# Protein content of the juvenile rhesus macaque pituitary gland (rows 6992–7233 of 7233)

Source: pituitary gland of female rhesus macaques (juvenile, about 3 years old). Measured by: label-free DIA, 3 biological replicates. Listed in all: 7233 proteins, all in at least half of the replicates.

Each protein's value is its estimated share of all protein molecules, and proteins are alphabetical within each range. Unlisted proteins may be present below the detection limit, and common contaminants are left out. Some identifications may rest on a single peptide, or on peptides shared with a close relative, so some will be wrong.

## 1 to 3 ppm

| Gene or accession | Description |
| --- | --- |
| A0A1D5Q2A0 |  |
| A0A1D5Q3A5 |  |
| A0A1D5Q3F2 |  |
| A0A1D5Q4I5 |  |
| A0A1D5QIV6 |  |
| A0A1D5QWF5 |  |
| A0A1D5QWL9 |  |
| A0A1D5QY80 |  |
| A0A1D5R1B9 |  |
| A0A1D5R3J1 |  |
| A0A1D5R689 |  |
| A0A1D5RAN8 |  |
| A0A1D5RD24 |  |
| A0A1D5RHF9 | Interferon-induced transmembrane protein 1 |
| ACSM3 | medium-chain acyl-CoA ligase |
| AGPS | Alkylglycerone-phosphate synthase |
| AP4B1 | AP complex subunit beta |
| ARHGAP27 | Rho GTPase-activating protein 27 |
| ARID4B | AT-rich interactive domain-containing protein 4B |
| ARIH2 | RBR-type E3 ubiquitin transferase |
| ARMC5 | Armadillo repeat containing 5 |
| BACE2 | Beta-secretase 2 |
| BAZ2A | Bromodomain adjacent to zinc finger domain protein 2A |
| BCAP29 | tRNA-dihydrouridine(20a/20b) synthase [NAD(P)+]-like |
| C15orf61 | Uncharacterized protein C15orf61 |
| C1H1orf35 | Chromosome 1 C1orf35 homolog |
| CAMSAP2 | Calmodulin regulated spectrin associated protein family member 2 |
| CARD6 | Caspase recruitment domain family member 6 |
| CCDC109B | Calcium uniporter protein |
| CDK13 | Cyclin dependent kinase 13 |
| CNTNAP1 | Contactin associated protein 1 |
| DCX | Doublecortin |
| DGKE | Diacylglycerol kinase |
| DNAJC21 | DnaJ homolog subfamily C member 21 |
| DNER | Delta/notch like EGF repeat containing |
| DSN1 | DSN1 component of MIS12 kinetochore complex |
| DUSP22 | JNK pathway associated phosphatase |
| EGK_03092 | Phosphomannomutase |
| EGK_03272 | Tapasin-related protein |
| EGK_03995 | Rabenosyn, RAB effector |
| EGK_04174 | Intraflagellar transport protein 81 homolog |
| EGK_04409 | Origin recognition complex subunit 4 |
| EGK_05529 | DNA-directed RNA polymerase subunit |
| EGK_06718 | Ubiquitin carboxyl-terminal hydrolase |
| EGK_07243 | Ribosomal RNA-processing protein 14/surfeit locus protein 6 C-terminal domain-containing protein |
| EGK_08271 | Smith-Magenis syndrome chromosomal region candidate gene 8 protein |
| EGK_12014 | Hermansky-Pudlak syndrome 3 protein homolog |
| EGK_20418 | [histone H3]-trimethyl-L-lysine(27) demethylase |
| EGK_21211 | Stromelysin-3 |
| EGK_21326 | Ig-like domain-containing protein |
| EIF1AD | Probable RNA-binding protein EIF1AD |
| ELMO1 | Engulfment and cell motility 1 |
| EMSY | BRCA2-interacting transcriptional repressor EMSY |
| ENKD1 | Glucose-fructose oxidoreductase domain-containing protein 2 |
| ERCC4 | DNA repair endonuclease XPF |
| ERI1 | 3'-5' exoribonuclease 1 |
| F6QC38 |  |
| F6QYY5 |  |
| F6SSR9 |  |
| F6WWV1 |  |
| F7B1A3 |  |
| F7DIK0 |  |
| F7FME0 |  |
| FAAH2 | fatty acid amide hydrolase |
| FAM76A | Family with sequence similarity 76 member A |
| FIZ1 | Flt3-interacting zinc finger protein 1 |
| FUT10 | Fucosyltransferase 10 |
| G7MHH0 |  |
| GALNT17 | Polypeptide N-acetylgalactosaminyltransferase |
| GPATCH1 | G-patch domain containing 1 |
| HCFC2 | Host cell factor 2 |
| HOOK2 | Hook microtubule tethering protein 2 |
| IGSF3 | Immunoglobulin superfamily member 3 |
| IRAK1 | Interleukin-1 receptor-associated kinase 1 |
| IRS4 | Insulin receptor substrate 4 |
| ITGA5 | Integrin alpha-5 |
| KCNJ3 | G protein-activated inward rectifier potassium channel 1 |
| KIAA1671 | KIAA1671 |
| LOC100428304 | AIG1-type G domain-containing protein |
| LRRC8D | Volume-regulated anion channel subunit LRRC8D |
| LTBR | Lymphotoxin beta receptor |
| LYST | Lysosomal-trafficking regulator |
| LZTS1 | F37/esophageal cancer-related gene-coding leucine-zipper |
| Mamu-DQB1 | MHC class II antigen |
| MAU2 | MAU2 chromatid cohesion factor homolog |
| MERTK | Tyrosine-protein kinase Mer |
| MICALL1 | MICAL-like protein 1 |
| MPP3 | MAGUK p55 subfamily member 3 |
| MTERF4 | Mitochondrial transcription termination factor 4 |
| NLRC3 | NLR family CARD domain containing 3 |
| NUBPL | Iron-sulfur cluster transfer protein NUBPL |
| OSGEPL1 | N(6)-L-threonylcarbamoyladenine synthase |
| OTUD5 | OTU domain-containing protein 5 |
| P82319 | Defensin alpha 4 |
| PAN2 | PAN2-PAN3 deadenylation complex catalytic subunit PAN2 |
| PCNT | Pericentrin |
| PHRF1 | PHD and RING finger domain-containing protein 1 |
| POLR3F | DNA-directed RNA polymerase III subunit RPC6 |
| PPP1R1A | Protein phosphatase 1 regulatory subunit 1A |
| PRR12 | Proline rich 12 |
| RCBTB1 | RCC1 and BTB domain-containing protein 1 |
| ROBO1 | Roundabout guidance receptor 1 |
| RTL10 | G protein subunit beta 1 like |
| S100A8 | Protein S100 |
| SAYSD1 | SAYSVFN motif domain containing 1 |
| SHC4 | SHC adaptor protein 4 |
| SIK2 | non-specific serine/threonine protein kinase |
| SMIM1 | Small integral membrane protein 1 |
| SNX24 | Sorting nexin-24 |
| STAT5A | Signal transducer and activator of transcription |
| SUPT7L | STAGA complex 65 subunit gamma |
| TLL2 | Metalloendopeptidase |
| TMEM35B | Transmembrane protein 35B |
| TMEM59 | Transmembrane protein 59 |
| TOMM34 | Mitochondrial import receptor subunit TOM34 |
| TRAF2 | TNF receptor-associated factor |
| TRAFD1 | TRAF-type zinc finger domain-containing protein 1 |
| TRIM36 | Tripartite motif-containing protein 5 |
| TSR2 | Pre-rRNA-processing protein TSR2 homolog |
| TTC28 | Tetratricopeptide repeat protein 28 |
| TYW5 | tRNA wybutosine-synthesizing protein 5 |
| VPS37B | VPS37B subunit of ESCRT-I |
| WIZ | WIZ zinc finger |
| ZFHX3 | Zinc finger homeobox protein 3 |
| ZKSCAN8 | Zinc finger protein with KRAB and SCAN domains 8 |
| ZNF148 | Zinc finger protein 148 |
| ZNF593 | Zinc finger protein 593 |
| ZNF598 | RING-type E3 ubiquitin transferase |
| ZNF619 | Zinc finger protein 619 |
| ZNF773 | Zinc finger protein 773 |

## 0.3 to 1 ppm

| Id | Protein name |
| --- | --- |
| A0A1D5Q0H9 |  |
| A0A1D5Q241 |  |
| A0A1D5Q4U7 |  |
| A0A1D5Q558 |  |
| A0A1D5Q7Z2 |  |
| A0A1D5QCZ5 |  |
| A0A1D5QG77 |  |
| A0A1D5QGK3 |  |
| A0A1D5QW30 |  |
| A0A1D5QYV7 |  |
| A0A1D5R477 |  |
| A0A1D5R6Y2 |  |
| A0A1D5RCM6 |  |
| A0A1D5RCR3 |  |
| A0A1D5RJP1 |  |
| A0A1D5RJS8 |  |
| A0A1D5RKB6 |  |
| A0A1D5RKG3 |  |
| ADA | Adenosine deaminase |
| ADAM9 | ADAM metallopeptidase domain 9 |
| AFAP1L2 | Actin filament-associated protein 1-like 2 |
| ANTXR2 | Anthrax toxin receptor |
| BMP1 | Metalloendopeptidase |
| C1H1orf174 | Chromosome 1 C1orf174 homolog |
| CASKIN1 | Caskin-1 |
| CBY1 | Chibby 1, beta catenin antagonist |
| CHST11 | Carbohydrate sulfotransferase |
| CHST2 | Sulfotransferase |
| CLSTN3 | Calsyntenin-3 |
| CPLANE2 | Ciliogenesis and planar polarity effector 2 |
| CRADD | Death domain-containing protein CRADD |
| DHX58 | RNA helicase |
| DOK1 | Docking protein 1 |
| DUSP12 | Dual specificity protein phosphatase 12 |
| EGK_03169 | Cadherin EGF LAG seven-pass G-type receptor 1 |
| EGK_04487 | WH2 domain-containing protein |
| EGK_05269 | 40S ribosomal protein S12 |
| EGK_06456 | Phosphatidylinositol 4-phosphate 3-kinase C2 domain-containing subunit alpha |
| EGK_11446 | Myotubularin-related protein 14 |
| EGK_12924 | Probable RNA polymerase II nuclear localization protein SLC7A6OS |
| EGK_17597 | Poly [ADP-ribose] polymerase |
| ERC2 | ELKS/RAB6-interacting/CAST family member 2 |
| F6QJ72 |  |
| F7CZE2 |  |
| F7FP28 |  |
| F7GBP8 |  |
| FMNL3 | Formin-like protein 3 isoform 1 |
| GABPB1 | GA-binding protein subunit beta-1 isoform beta 1 |
| GEMIN2 | Gem-associated protein 2 |
| GNPAT | Dihydroxyacetone phosphate acyltransferase |
| GPC3 | Glypican-3 |
| GRK3 | G protein-coupled receptor kinase |
| GXYLT2 | UDP-D-xylose:beta-D-glucoside alpha-1,3-D-xylosyltransferase |
| HYAL3 | Hyaluronidase |
| IAPP | Islet amyloid polypeptide |
| IFRD1 | Interferon-related developmental regulator 1 |
| IGSF9B | Protein turtle homolog B |
| IMP3 | U3 small nucleolar ribonucleoprotein protein IMP3 |
| IMP4 | IMP U3 small nucleolar ribonucleoprotein 4 |
| ISG20 | Interferon stimulated exonuclease 20 |
| ITGA2 | Integrin alpha-2 |
| ITGA2B | Integrin alpha-IIb |
| ITGA9 | Integrin alpha-9 |
| ITGAM | Integrin subunit alpha M |
| KIF13B | Kinesin family member 13B |
| LOC114669773 | Alpha-amylase |
| LOC714190 | Ig-like domain-containing protein |
| LRRC14 | Leucine-rich repeat-containing protein 14 |
| LRRC4C | Leucine rich repeat containing 4C |
| LYRM2 | LYR motif-containing protein 2 |
| MEA1 | Male-enhanced antigen 1 |
| MLLT1 | MLLT1 super elongation complex subunit |
| MMRN2 | Multimerin-2 |
| MTSS2 | MTSS I-BAR domain containing 2 |
| N4BP2 | NEDD4 binding protein 2 |
| NAT14 | Probable N-acetyltransferase 14 |
| NLGN1 | Neuroligin-1 |
| NR2F6 | Nuclear receptor subfamily 2 group F member 6 |
| POP7 | Ribonuclease P protein subunit p20 |
| POT1 | Protection of telomeres protein 1 |
| PRKAA2 | 5'-AMP-activated protein kinase catalytic subunit alpha-2 |
| PRKD3 | Serine/threonine-protein kinase |
| RALGPS2 | Ral GEF with PH domain and SH3 binding motif 2 |
| RASA2 | RAS p21 protein activator 2 |
| RFXANK | Regulatory factor X associated ankyrin containing protein |
| RIMOC1 | RAB7A interacting MON1-CCZ1 complex subunit 1 |
| SERPINA7 | Alpha-1-antitrypsin |
| SESTD1 | SEC14 domain and spectrin repeat-containing protein 1 |
| SLC7A1 | High affinity cationic amino acid transporter 1 |
| SLC7A5 | Large neutral amino acids transporter small subunit 1 |
| SNX25 | Sorting nexin 25 |
| STC2 | Stanniocalcin-2 |
| STMN3 | Stathmin |
| TBC1D8 | TBC1 domain family member 8 |
| THBD | Thrombomodulin |
| TMEM129 | Transmembrane protein 129 isoform a |
| TMEM143 | Transmembrane protein 143 |
| TPST1 | Protein-tyrosine sulfotransferase |
| TRAF3 | TNF receptor-associated factor |
| TUBGCP5 | Gamma-tubulin complex component |
| UBE3B | Ubiquitin-protein ligase E3B |
| USP28 | Ubiquitin carboxyl-terminal hydrolase 28 |
| USP40 | Ubiquitin carboxyl-terminal hydrolase 40 |
| UTP14A | UTP14A small subunit processome component |
| VEGFB | Vascular endothelial growth factor B |
| WRAP53 | Telomerase Cajal body protein 1 |
| ZFP3 | ZFP3 zinc finger protein |
| ZFP62 | ZFP62 zinc finger protein |
| ZKSCAN3 | Zinc finger with KRAB and SCAN domains 3 |
| ZNF652 | Zinc finger protein 652 |
| ZNF664 | Zinc finger protein 664 |

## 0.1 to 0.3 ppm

| Gene | Protein |
| --- | --- |
| TNIP1 | TNFAIP3-interacting protein 1 |